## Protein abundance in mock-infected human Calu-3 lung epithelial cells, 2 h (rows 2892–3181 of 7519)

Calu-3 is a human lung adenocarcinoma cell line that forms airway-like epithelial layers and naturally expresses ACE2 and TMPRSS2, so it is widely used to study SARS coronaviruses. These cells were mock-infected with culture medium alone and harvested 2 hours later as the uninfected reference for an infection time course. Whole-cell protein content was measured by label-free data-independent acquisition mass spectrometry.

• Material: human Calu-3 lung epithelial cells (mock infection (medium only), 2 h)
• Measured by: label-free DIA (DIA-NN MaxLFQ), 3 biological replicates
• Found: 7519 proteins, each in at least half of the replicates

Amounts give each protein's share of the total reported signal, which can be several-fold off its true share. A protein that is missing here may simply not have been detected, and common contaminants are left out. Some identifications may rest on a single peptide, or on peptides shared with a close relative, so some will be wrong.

| Symbol | Accession | Name | Abundance (ppm) |
| --- | --- | --- | --- |
| CORO1A | P31146 | Coronin-1A | 41 |
| DLGAP4 | Q9Y2H0 | Disks large-associated protein 4 | 41 |
| SUPT6H | Q7KZ85 | Transcription elongation factor SPT6 | 41 |
| THOP1 | P52888 | Thimet oligopeptidase | 41 |
| UCK2 | Q9BZX2 | Uridine-cytidine kinase 2 | 41 |
| TRADD | Q15628 | Tumor necrosis factor receptor type 1-associated DEATH domain protein | 41 |
| NME2 | P22392 | Nucleoside diphosphate kinase B | 40 |
| GNB1 | P62873 | Guanine nucleotide-binding protein G(I)/G(S)/G(T) subunit beta-1 | 40 |
| DDI2 | Q5TDH0 | Protein DDI1 homolog 2 | 40 |
| DHRS11 | Q6UWP2 | Dehydrogenase/reductase SDR family member 11 | 40 |
| TMEM230 | Q96A57 | Transmembrane protein 230 | 40 |
| EPN1 | Q9Y6I3 | Epsin-1 | 40 |
| AK1 | P00568 | Adenylate kinase isoenzyme 1 | 40 |
| ARHGAP17 | Q68EM7 | Rho GTPase-activating protein 17 | 40 |
| APPL1 | Q9UKG1 | DCC-interacting protein 13-alpha | 40 |
| SH3GLB2 | Q9NR46 | Endophilin-B2 | 40 |
| MTIF2 | P46199 | Translation initiation factor IF-2, mitochondrial | 40 |
| AKAP12 | Q02952 | A-kinase anchor protein 12 | 40 |
| RAB4A | P20338 | Ras-related protein Rab-4A | 40 |
| SEC14L2 | O76054 | SEC14-like protein 2 | 40 |
| JAK1 | P23458 | Tyrosine-protein kinase JAK1 | 40 |
| NELFB | Q8WX92 | Negative elongation factor B | 40 |
| ATP6V0A2 | Q9Y487 | V-type proton ATPase 116 kDa subunit a 2 | 40 |
| POLR1D | P0DPB6 | DNA-directed RNA polymerases I and III subunit RPAC2 | 40 |
| CCDC43 | Q96MW1 | Coiled-coil domain-containing protein 43 | 40 |
| POLR2L | P62875 | DNA-directed RNA polymerases I, II, and III subunit RPABC5 | 40 |
| GOLM2 | Q6P4E1 | Protein GOLM2 | 40 |
| STAMBP | O95630 | STAM-binding protein | 40 |
| ZBTB10 | Q96DT7 | Zinc finger and BTB domain-containing protein 10 | 40 |
| IVNS1ABP | Q9Y6Y0 | Influenza virus NS1A-binding protein | 40 |
| ADAM17 | P78536 | Disintegrin and metalloproteinase domain-containing protein 17 | 40 |
| PDE6D | O43924 | Retinal rod rhodopsin-sensitive cGMP 3',5'-cyclic phosphodiesterase subunit delta | 40 |
| MSI2 | Q96DH6 | RNA-binding protein Musashi homolog 2 | 40 |
| UEVLD | Q8IX04 | Ubiquitin-conjugating enzyme E2 variant 3 | 40 |
| STRN4 | Q9NRL3 | Striatin-4 | 40 |
| CCDC86 | Q9H6F5 | Coiled-coil domain-containing protein 86 | 40 |
| GPX2 | P18283 | Glutathione peroxidase 2 | 40 |
| SIL1 | Q9H173 | Nucleotide exchange factor SIL1 | 40 |
| MEPCE | Q7L2J0 | 7SK snRNA methylphosphate capping enzyme | 40 |
| BPNT2 | Q9NX62 | Golgi-resident adenosine 3',5'-bisphosphate 3'-phosphatase | 40 |
| MMP7 | P09237 | Matrilysin | 40 |
| OSTC | Q9NRP0 | Oligosaccharyltransferase complex subunit OSTC | 40 |
| NUP35 | Q8NFH5 | Nucleoporin NUP35 | 40 |
| PFKM | P08237 | ATP-dependent 6-phosphofructokinase, muscle type | 40 |
| ROCK1 | Q13464 | Rho-associated protein kinase 1 | 40 |
| BCR | P11274 | Breakpoint cluster region protein | 40 |
| RTCA | O00442 | RNA 3'-terminal phosphate cyclase | 40 |
| NCAPH | Q15003 | Condensin complex subunit 2 | 40 |
| RIDA | P52758 | 2-iminobutanoate/2-iminopropanoate deaminase | 40 |
| CASP6 | P55212 | Caspase-6 | 40 |
| SAFB2 | Q14151 | Scaffold attachment factor B2 | 40 |
| NGDN | Q8NEJ9 | Neuroguidin | 40 |
| ERI3 | O43414 | ERI1 exoribonuclease 3 | 40 |
| CGAS | Q8N884 | Cyclic GMP-AMP synthase | 40 |
| PLRG1 | O43660 | Pleiotropic regulator 1 | 40 |
| KRR1 | Q13601 | KRR1 small subunit processome component homolog | 40 |
| STX4 | Q12846 | Syntaxin-4 | 40 |
| TIGAR | Q9NQ88 | Fructose-2,6-bisphosphatase TIGAR | 40 |
| USP8 | P40818 | Ubiquitin carboxyl-terminal hydrolase 8 | 40 |
| PTPRK | Q15262 | Receptor-type tyrosine-protein phosphatase kappa | 40 |
| EPHA2 | P29317 | Ephrin type-A receptor 2 | 40 |
| MMTAG2 | Q9BU76 | Multiple myeloma tumor-associated protein 2 | 40 |
| CWC15 | Q9P013 | Spliceosome-associated protein CWC15 homolog | 40 |
| PXMP2 | Q9NR77 | Peroxisomal membrane protein 2 | 40 |
| PTPN2 | P17706 | Tyrosine-protein phosphatase non-receptor type 2 | 40 |
| PATL1 | Q86TB9 | Protein PAT1 homolog 1 | 39 |
| TRNT1 | Q96Q11 | CCA tRNA nucleotidyltransferase 1, mitochondrial | 39 |
| STRN | O43815 | Striatin | 39 |
| NOP53 | Q9NZM5 | Ribosome biogenesis protein NOP53 | 39 |
| AGTRAP | Q6RW13 | Type-1 angiotensin II receptor-associated protein | 39 |
| NUDT4 | Q9NZJ9 | Diphosphoinositol polyphosphate phosphohydrolase 2 | 39 |
| ARFGEF1 | Q9Y6D6 | Brefeldin A-inhibited guanine nucleotide-exchange protein 1 | 39 |
| CCDC80 | Q76M96 | Coiled-coil domain-containing protein 80 | 39 |
| LRRC40 | Q9H9A6 | Leucine-rich repeat-containing protein 40 | 39 |
| SLC25A15 | Q9Y619 | Mitochondrial ornithine transporter 1 | 39 |
| CRADD | P78560 | Death domain-containing protein CRADD | 39 |
| TEX10 | Q9NXF1 | Testis-expressed protein 10 | 39 |
| KNOP1 | Q1ED39 | Lysine-rich nucleolar protein 1 | 39 |
| TPBG | Q13641 | Trophoblast glycoprotein | 39 |
| MRPS35 | P82673 | Small ribosomal subunit protein mS35 | 39 |
| PIK3C3 | Q8NEB9 | Phosphatidylinositol 3-kinase catalytic subunit type 3 | 39 |
| OXCT1 | P55809 | Succinyl-CoA:3-ketoacid coenzyme A transferase 1, mitochondrial | 39 |
| EPS8L1 | Q8TE68 | Epidermal growth factor receptor kinase substrate 8-like protein 1 | 39 |
| HSPB3 | Q12988 | Heat shock protein beta-3 | 39 |
| ERLEC1 | Q96DZ1 | Endoplasmic reticulum lectin 1 | 39 |
| B3GALT5 | Q9Y2C3 | Beta-1,3-galactosyltransferase 5 | 39 |
| EXOSC4 | Q9NPD3 | Exosome complex component RRP41 | 39 |
| HSPA2 | P54652 | Heat shock-related 70 kDa protein 2 | 39 |
| YES1 | P07947 | Tyrosine-protein kinase Yes | 39 |
| ARFGEF2 | Q9Y6D5 | Brefeldin A-inhibited guanine nucleotide-exchange protein 2 | 39 |
| CASP10 | Q92851 | Caspase-10 | 39 |
| NAT14 | Q8WUY8 | Probable N-acetyltransferase 14 | 39 |
| SNRNP27 | Q8WVK2 | U4/U6.U5 small nuclear ribonucleoprotein 27 kDa protein | 39 |
| FDXR | P22570 | NADPH:adrenodoxin oxidoreductase, mitochondrial | 39 |
| UBQLN4 | Q9NRR5 | Ubiquilin-4 | 39 |
| RIGI | O95786 | Antiviral innate immune response receptor RIG-I | 39 |
| SIGMAR1 | Q99720 | Sigma non-opioid intracellular receptor 1 | 39 |
| SDCBP | O00560 | Syntenin-1 | 39 |
| PTRH2 | Q9Y3E5 | Peptidyl-tRNA hydrolase 2, mitochondrial | 39 |
| TRIP6 | Q15654 | Thyroid receptor-interacting protein 6 | 39 |
| GATAD2B | Q8WXI9 | Transcriptional repressor p66-beta | 39 |
| DPP9 | Q86TI2 | Dipeptidyl peptidase 9 | 39 |
| VIL1 | P09327 | Villin-1 | 39 |
| FGD4 | Q96M96 | FYVE, RhoGEF and PH domain-containing protein 4 | 39 |
| STAG2 | Q8N3U4 | Cohesin subunit SA-2 | 39 |
| NTMT1 | Q9BV86 | N-terminal Xaa-Pro-Lys N-methyltransferase 1 | 39 |
| NEMF | O60524 | Ribosome quality control complex subunit NEMF | 39 |
| HAX1 | O00165 | HCLS1-associated protein X-1 | 39 |
| CAP2 | P40123 | Adenylyl cyclase-associated protein 2 | 39 |
| ZNF622 | Q969S3 | Cytoplasmic 60S subunit biogenesis factor ZNF622 | 39 |
| DHX30 | Q7L2E3 | ATP-dependent RNA helicase DHX30 | 39 |
| LOXHD1 | Q8IVV2 | Lipoxygenase homology domain-containing protein 1 | 39 |
| VPS50 | Q96JG6 | Syndetin | 38 |
| RNASET2 | O00584 | Ribonuclease T2 | 38 |
| NCK2 | O43639 | Cytoplasmic protein NCK2 | 38 |
| CNPY3 | Q9BT09 | Protein canopy homolog 3 | 38 |
| MAD1L1 | Q9Y6D9 | Mitotic spindle assembly checkpoint protein MAD1 | 38 |
| SH2D4A | Q9H788 | SH2 domain-containing protein 4A | 38 |
| HGD | Q93099 | Homogentisate 1,2-dioxygenase | 38 |
| ADISSP | Q9GZN8 | Adipose-secreted signaling protein | 38 |
| GPT2 | Q8TD30 | Alanine aminotransferase 2 | 38 |
| MRPL50 | Q8N5N7 | Large ribosomal subunit protein mL50 | 38 |
| EXOSC2 | Q13868 | Exosome complex component RRP4 | 38 |
| GTF2B | Q00403 | Transcription initiation factor IIB | 38 |
| YIPF6 | Q96EC8 | Protein YIPF6 | 38 |
| PPP2R3A | Q06190 | Serine/threonine-protein phosphatase 2A regulatory subunit B'' subunit alpha | 38 |
| PPP6R1 | Q9UPN7 | Serine/threonine-protein phosphatase 6 regulatory subunit 1 | 38 |
| VAMP7 | P51809 | Vesicle-associated membrane protein 7 | 38 |
| DAXX | Q9UER7 | Death domain-associated protein 6 | 38 |
| WDR45B | Q5MNZ6 | WD repeat domain phosphoinositide-interacting protein 3 | 38 |
| POLR2K | P53803 | DNA-directed RNA polymerases I, II, and III subunit RPABC4 | 38 |
| PEG10 | Q86TG7 | Retrotransposon-derived protein PEG10 | 38 |
| GOLT1B | Q9Y3E0 | Vesicle transport protein GOT1B | 38 |
| EDC3 | Q96F86 | Enhancer of mRNA-decapping protein 3 | 38 |
| LARP7 | Q4G0J3 | La-related protein 7 | 38 |
| FAM136A | Q96C01 | Protein FAM136A | 38 |
| VPS37B | Q9H9H4 | Vacuolar protein sorting-associated protein 37B | 38 |
| TM9SF1 | O15321 | Transmembrane 9 superfamily member 1 | 38 |
| AHCYL2 | Q96HN2 | Adenosylhomocysteinase 3 | 38 |
| WTAP | Q15007 | Pre-mRNA-splicing regulator WTAP | 38 |
| TPD52L1 | Q16890 | Tumor protein D53 | 38 |
| SFT2D3 | Q587I9 | Vesicle transport protein SFT2C | 38 |
| RIF1 | Q5UIP0 | Telomere-associated protein RIF1 | 38 |
| SNF8 | Q96H20 | Vacuolar-sorting protein SNF8 | 38 |
| PIK3C2A | O00443 | Phosphatidylinositol 4-phosphate 3-kinase C2 domain-containing subunit alpha | 38 |
| SDHD | O14521 | Succinate dehydrogenase [ubiquinone] cytochrome b small subunit, mitochondrial | 38 |
| REEP6 | Q96HR9 | Receptor expression-enhancing protein 6 | 38 |
| WWTR1 | Q9GZV5 | WW domain-containing transcription regulator protein 1 | 38 |
| KPNA3 | O00505 | Importin subunit alpha-4 | 38 |
| TRAPPC4 | Q9Y296 | Trafficking protein particle complex subunit 4 | 38 |
| RBBP6 | Q7Z6E9 | E3 ubiquitin-protein ligase RBBP6 | 38 |
| MIA3 | Q5JRA6 | Transport and Golgi organization protein 1 homolog | 38 |
| TMLHE | Q9NVH6 | Trimethyllysine dioxygenase, mitochondrial | 38 |
| SH3RF1 | Q7Z6J0 | E3 ubiquitin-protein ligase SH3RF1 | 38 |
| TXLNG | Q9NUQ3 | Gamma-taxilin | 38 |
| MEMO1 | Q9Y316 | Protein MEMO1 | 38 |
| ATP6V1C1 | P21283 | V-type proton ATPase subunit C 1 | 38 |
| ABCB6 | Q9NP58 | ATP-binding cassette sub-family B member 6 | 38 |
| GFM2 | Q969S9 | Ribosome-releasing factor 2, mitochondrial | 38 |
| TPRKB | Q9Y3C4 | EKC/KEOPS complex subunit TPRKB | 38 |
| ACSL5 | Q9ULC5 | Long-chain-fatty-acid--CoA ligase 5 | 37 |
| EXOSC7 | Q15024 | Exosome complex component RRP42 | 37 |
| NDUFS6 | O75380 | NADH dehydrogenase [ubiquinone] iron-sulfur protein 6, mitochondrial | 37 |
| EDEM3 | Q9BZQ6 | ER degradation-enhancing alpha-mannosidase-like protein 3 | 37 |
| SH3PXD2B | A1X283 | SH3 and PX domain-containing protein 2B | 37 |
| NAA10 | P41227 | N-alpha-acetyltransferase 10 | 37 |
| DDX19A | Q9NUU7 | ATP-dependent RNA helicase DDX19A | 37 |
| URM1 | Q9BTM9 | Ubiquitin-related modifier 1 | 37 |
| IMPDH1 | P20839 | Inosine-5'-monophosphate dehydrogenase 1 | 37 |
| GRIPAP1 | Q4V328 | GRIP1-associated protein 1 | 37 |
| FTH1 | P02794 | Ferritin heavy chain | 37 |
| PTPRF | P10586 | Receptor-type tyrosine-protein phosphatase F | 37 |
| FUCA2 | Q9BTY2 | Plasma alpha-L-fucosidase | 37 |
| IPO8 | O15397 | Importin-8 | 37 |
| TP53BP1 | Q12888 | TP53-binding protein 1 | 37 |
| SMARCA4 | P51532 | SWI/SNF-related matrix-associated actin-dependent regulator of chromatin subfamily A member 4 | 37 |
| SGPP1 | Q9BX95 | Sphingosine-1-phosphate phosphatase 1 | 37 |
| CTR9 | Q6PD62 | RNA polymerase-associated protein CTR9 homolog | 37 |
| B3GNT3 | Q9Y2A9 | N-acetyllactosaminide beta-1,3-N-acetylglucosaminyltransferase 3 | 37 |
| DDX41 | Q9UJV9 | Probable ATP-dependent RNA helicase DDX41 | 37 |
| SDSL | Q96GA7 | Serine dehydratase-like | 37 |
| RDH14 | Q9HBH5 | Retinol dehydrogenase 14 | 37 |
| WDR46 | O15213 | WD repeat-containing protein 46 | 37 |
| SYNRG | Q9UMZ2 | Synergin gamma | 37 |
| TMT1B | Q6UX53 | Thiol S-methyltransferase TMT1B | 37 |
| RANBP3 | Q9H6Z4 | Ran-binding protein 3 | 37 |
| MRPS30 | Q9NP92 | Large ribosomal subunit protein mL65 | 37 |
| MYEF2 | Q9P2K5 | Myelin expression factor 2 | 37 |
| DHX37 | Q8IY37 | Probable ATP-dependent RNA helicase DHX37 | 37 |
| RHPN2 | Q8IUC4 | Rhophilin-2 | 37 |
| IQGAP3 | Q86VI3 | Ras GTPase-activating-like protein IQGAP3 | 37 |
| CDK7 | P50613 | Cyclin-dependent kinase 7 | 37 |
| RABL3 | Q5HYI8 | Rab-like protein 3 | 37 |
| NRBP1 | Q9UHY1 | Nuclear receptor-binding protein | 37 |
| CHID1 | Q9BWS9 | Chitinase domain-containing protein 1 | 37 |
| SWAP70 | Q9UH65 | Switch-associated protein 70 | 37 |
| MGRN1 | O60291 | E3 ubiquitin-protein ligase MGRN1 | 37 |
| ALG8 | Q9BVK2 | Dolichyl pyrophosphate Glc1Man9GlcNAc2 alpha-1,3-glucosyltransferase | 37 |
| MTCL1 | Q9Y4B5 | Microtubule cross-linking factor 1 | 37 |
| TMEM30B | Q3MIR4 | Cell cycle control protein 50B | 37 |
| ANKLE2 | Q86XL3 | Ankyrin repeat and LEM domain-containing protein 2 | 37 |
| MTA3 | Q9BTC8 | Metastasis-associated protein MTA3 | 37 |
| TRIR | Q9BQ61 | Telomerase RNA component interacting RNase | 37 |
| DDX52 | Q9Y2R4 | Probable ATP-dependent RNA helicase DDX52 | 37 |
| ITFG1 | Q8TB96 | T-cell immunomodulatory protein | 37 |
| PDLIM4 | P50479 | PDZ and LIM domain protein 4 | 37 |
| ROCK2 | O75116 | Rho-associated protein kinase 2 | 37 |
| MBD2 | Q9UBB5 | Methyl-CpG-binding domain protein 2 | 37 |
| PSME3IP1 | Q9GZU8 | PSME3-interacting protein | 37 |
| BCKDK | O14874 | Branched-chain alpha-ketoacid dehydrogenase kinase | 37 |
| CC2D1A | Q6P1N0 | Coiled-coil and C2 domain-containing protein 1A | 37 |
| SORBS2 | O94875 | Sorbin and SH3 domain-containing protein 2 | 37 |
| ARFGAP3 | Q9NP61 | ADP-ribosylation factor GTPase-activating protein 3 | 37 |
| GAK | O14976 | Cyclin-G-associated kinase | 37 |
| CNOT7 | Q9UIV1 | CCR4-NOT transcription complex subunit 7 | 37 |
| TRMT5 | Q32P41 | tRNA (guanine(37)-N(1))-methyltransferase | 36 |
| HARS2 | P49590 | Histidine--tRNA ligase, mitochondrial | 36 |
| EFL1 | Q7Z2Z2 | Elongation factor-like GTPase 1 | 36 |
| FKBP11 | Q9NYL4 | Peptidyl-prolyl cis-trans isomerase FKBP11 | 36 |
| SETD3 | Q86TU7 | Actin-histidine N-methyltransferase | 36 |
| PAPOLA | P51003 | Poly(A) polymerase alpha | 36 |
| GNAQ | P50148 | Guanine nucleotide-binding protein G(q) subunit alpha | 36 |
| HYPK | Q9NX55 | Huntingtin-interacting protein K | 36 |
| UTP20 | O75691 | Small subunit processome component 20 homolog | 36 |
| TBC1D17 | Q9HA65 | TBC1 domain family member 17 | 36 |
| SLC67A1 | Q96BI1 | Solute carrier family 67 member A1 | 36 |
| MEAK7 | Q6P9B6 | MTOR-associated protein MEAK7 | 36 |
| FNTA | P49354 | Protein farnesyltransferase/geranylgeranyltransferase type-1 subunit alpha | 36 |
| TSTD1 | Q8NFU3 | Thiosulfate:glutathione sulfurtransferase | 36 |
| MPI | P34949 | Mannose-6-phosphate isomerase | 36 |
| PRPF38A | Q8NAV1 | Pre-mRNA-splicing factor 38A | 36 |
| PPIE | Q9UNP9 | Peptidyl-prolyl cis-trans isomerase E | 36 |
| DDX19B | Q9UMR2 | ATP-dependent RNA helicase DDX19B | 36 |
| SLC44A2 | Q8IWA5 | Choline transporter-like protein 2 | 36 |
| CD276 | Q5ZPR3 | CD276 antigen | 36 |
| FKBP5 | Q13451 | Peptidyl-prolyl cis-trans isomerase FKBP5 | 36 |
| TJP3 | O95049 | Tight junction protein ZO-3 | 36 |
| USP15 | Q9Y4E8 | Ubiquitin carboxyl-terminal hydrolase 15 | 36 |
| ACP6 | Q9NPH0 | Lysophosphatidic acid phosphatase type 6 | 36 |
| TMEM123 | Q8N131 | Porimin | 36 |
| PPIL4 | Q8WUA2 | Peptidyl-prolyl cis-trans isomerase-like 4 | 36 |
| POGZ | Q7Z3K3 | Pogo transposable element with ZNF domain | 36 |
| CDK9 | P50750 | Cyclin-dependent kinase 9 | 36 |
| FAM114A2 | Q9NRY5 | Protein FAM114A2 | 36 |
| GTF3C3 | Q9Y5Q9 | General transcription factor 3C polypeptide 3 | 36 |
| ANKFY1 | Q9P2R3 | Rabankyrin-5 | 36 |
| OPA3 | Q9H6K4 | Optic atrophy 3 protein | 36 |
| H1-4 | P10412 | Histone H1.4 | 36 |
| UBAP2 | Q5T6F2 | Ubiquitin-associated protein 2 | 36 |
| COQ5 | Q5HYK3 | 2-methoxy-6-polyprenyl-1,4-benzoquinol methylase, mitochondrial | 36 |
| HNRNPLL | Q8WVV9 | Heterogeneous nuclear ribonucleoprotein L-like | 36 |
| EXOSC8 | Q96B26 | Exosome complex component RRP43 | 36 |
| ISG20 | Q96AZ6 | Interferon-stimulated gene 20 kDa protein | 36 |
| ATP5ME | P56385 | ATP synthase F(0) complex subunit e, mitochondrial | 36 |
| NUP58 | Q9BVL2 | Nucleoporin p58/p45 | 36 |
| YIPF4 | Q9BSR8 | Protein YIPF4 | 36 |
| LAMTOR5 | O43504 | Ragulator complex protein LAMTOR5 | 36 |
| CDKN2AIP | Q9NXV6 | CDKN2A-interacting protein | 36 |
| CCDC93 | Q567U6 | Coiled-coil domain-containing protein 93 | 36 |
| NUP85 | Q9BW27 | Nuclear pore complex protein Nup85 | 36 |
| EEF2K | O00418 | Eukaryotic elongation factor 2 kinase | 36 |
| CDKAL1 | Q5VV42 | Threonylcarbamoyladenosine tRNA methylthiotransferase | 36 |
| RNF20 | Q5VTR2 | E3 ubiquitin-protein ligase BRE1A | 36 |
| TIMM17B | O60830 | Mitochondrial import inner membrane translocase subunit Tim17-B | 36 |
| UBXN7 | O94888 | UBX domain-containing protein 7 | 36 |
| POLB | P06746 | DNA polymerase beta | 36 |
| PALS2 | Q9NZW5 | Protein PALS2 | 36 |
| ADD3 | Q9UEY8 | Gamma-adducin | 36 |
| MRPS6 | P82932 | Small ribosomal subunit protein bS6m | 36 |
| ATP6V1F | Q16864 | V-type proton ATPase subunit F | 36 |
| XPO4 | Q9C0E2 | Exportin-4 | 36 |
| ANLN | H7C1C2 | Anillin | 36 |
| TSEN34 | Q9BSV6 | tRNA-splicing endonuclease subunit Sen34 | 36 |
| VKORC1L1 | A0A3B3ISV4 | Vitamin K epoxide reductase complex subunit 1-like protein 1 | 36 |
| ATP6V1D | Q9Y5K8 | V-type proton ATPase subunit D | 36 |
| PRKAG1 | P54619 | 5'-AMP-activated protein kinase subunit gamma-1 | 36 |
| KIF4A | O95239 | Chromosome-associated kinesin KIF4A | 36 |
| NOM1 | Q5C9Z4 | Nucleolar MIF4G domain-containing protein 1 | 36 |
| DHRS4 | Q9BTZ2 | Dehydrogenase/reductase SDR family member 4 | 36 |
| BICC1 | Q9H694 | Protein bicaudal C homolog 1 | 35 |
| CLDN1 | O95832 | Claudin-1 | 35 |
| GGA1 | Q9UJY5 | ADP-ribosylation factor-binding protein GGA1 | 35 |
| GLUD2 | P49448 | Glutamate dehydrogenase 2, mitochondrial | 35 |
| TRAPPC8 | Q9Y2L5 | Trafficking protein particle complex subunit 8 | 35 |
| WDFY1 | Q8IWB7 | WD repeat and FYVE domain-containing protein 1 | 35 |
| DUSP12 | Q9UNI6 | Dual specificity protein phosphatase 12 | 35 |
| USP24 | Q9UPU5 | Ubiquitin carboxyl-terminal hydrolase 24 | 35 |
| BAZ1B | Q9UIG0 | Tyrosine-protein kinase BAZ1B | 35 |
| KCTD15 | Q96SI1 | BTB/POZ domain-containing protein KCTD15 | 35 |
| CDK6 | Q00534 | Cyclin-dependent kinase 6 | 35 |